ADH5 Alcohol dehydrogenase 5, Saccharomyces cerevisiae

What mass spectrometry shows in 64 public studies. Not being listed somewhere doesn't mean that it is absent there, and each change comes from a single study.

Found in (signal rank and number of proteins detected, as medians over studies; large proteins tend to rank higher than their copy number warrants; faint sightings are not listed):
  meiotic cells  no. 910 of 2600 (1 study)
  cultured cells  no. 1200 of 3300 (58 studies, middle half 760 to 1500)

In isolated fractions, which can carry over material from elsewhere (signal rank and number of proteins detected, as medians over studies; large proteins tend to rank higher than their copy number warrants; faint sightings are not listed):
  cultured cells, mitochondria  no. 540 of 4100 (1 study)

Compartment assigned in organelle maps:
  cytosol  yeast cells

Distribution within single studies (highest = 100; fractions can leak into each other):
  fractions of cultured cells: cytosol 100, 3,000 g pellet 26, 1,000 g pellet 25, 24,000 g pellet 21, down to 78,000 g pellet 6

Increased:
  ups1Δ vs wild type — Saccharomyces cerevisiae cells grown in synthetic complete glucose medium — 2.4x (n=4)
  Zeocin vs untreated, in wild-type cells — chromatin fraction of alpha-factor G1-arrested Saccharomyces cerevisiae cells — 1.4x (n=3)
  tryptophan-lacking vs tryptophan-containing medium, both in hydroxyurea — ymr1∆ inp53∆ mutant Saccharomyces cerevisiae cells — 2.3x (n=3)
  37 °C for 60 min vs 25 °C, Hsf1-depleted Msn2/4-deleted cells — Saccharomyces cerevisiae cells — quantified only in Mutant pellet 37C (n=3)
  Hsf1 depletion with Msn2/Msn4 deletion vs wild type, at 37 °C for 60 min — Saccharomyces cerevisiae cells — 6.1x (n=3)
  2 h glycerol at 37°C vs glucose, wild type — Saccharomyces cerevisiae BY4741 cells — 1.6x (n=4)
  pho81 deletion vs wild type, both under phosphate starvation — Saccharomyces cerevisiae W303-derived yeast cells — 2.6x (n=3)
  atg13 pho81 double deletion vs wild type, both under phosphate starvation — Saccharomyces cerevisiae W303-derived yeast cells — 2.2x (n=3)
  desiccated and rehydrated soluble fraction vs total lysate — clarified lysate of Saccharomyces cerevisiae BY4742 cells from log-phase culture — 1.7x (n=3)
  oleate vs glucose as carbon source — whole cells of Saccharomyces cerevisiae strain BY4741 — 5.5x (n=4)

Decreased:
  tunicamycin (4 h) vs untreated — wild-type Saccharomyces cerevisiae cells grown in SCD medium — 2.2x (n=4)
  nitrogen limitation (C/N 30) vs carbon limitation — Saccharomyces cerevisiae chemostat cultures at dilution rate 0.2 per hour — 3.6x (n=2)
  nitrogen limitation (C/N 50) vs carbon limitation — Saccharomyces cerevisiae chemostat cultures at dilution rate 0.2 per hour — 3.9x (n=2)
  nitrogen limitation (C/N 115) vs carbon limitation — Saccharomyces cerevisiae chemostat cultures at dilution rate 0.2 per hour — 3.8x (n=2)
  NatB catalytic subunit (naa20) knockout vs wild type, both in synthetic complete medium at 30 °C — BY4741 yeast cells — 3.1x (n=4)
  NatA knockout vs wild type, both grown on glycerol — BY4741 yeast cells — 1.7x (n=3)
  Zeocin vs untreated, in wild-type cells — whole-cell extract of alpha-factor G1-arrested Saccharomyces cerevisiae cells — 1.5x (n=3)
  Zeocin vs untreated, in arp8 deletion cells — whole-cell extract of alpha-factor G1-arrested Saccharomyces cerevisiae cells — 1.4x (n=3)
  2 h recovery vs YPE growth, wild type — Saccharomyces cerevisiae cells — 1.6x (n=3)
  spe1 deletion vs wild type, both under 6 h nitrogen starvation — Saccharomyces cerevisiae BY4741 yeast cells — 1.7x (n=4)

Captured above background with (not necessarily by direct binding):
  Hsp78-GFP pull-down vs control pull-down, both in rho0 cells — anti-GFP pull-downs from Saccharomyces cerevisiae rho0 cells lacking mitochondrial DNA grown in galactose medium — quantified only in rho0 Hsp78-GFP (n=4)